I79_001246 Lupus La protein-like in Cricetulus griseus

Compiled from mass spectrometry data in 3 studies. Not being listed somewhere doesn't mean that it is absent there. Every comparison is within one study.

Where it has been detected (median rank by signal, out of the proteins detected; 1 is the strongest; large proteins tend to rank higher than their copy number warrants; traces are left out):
* V79 cells — no. 170 of 2200 (1 study)
* CHO cells — no. 200 of 1100 (1 study)

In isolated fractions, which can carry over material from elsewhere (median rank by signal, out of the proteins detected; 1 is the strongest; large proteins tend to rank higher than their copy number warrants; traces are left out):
* CHO cells, subcellular fractions pooled — no. 520 of 4600 (1 study)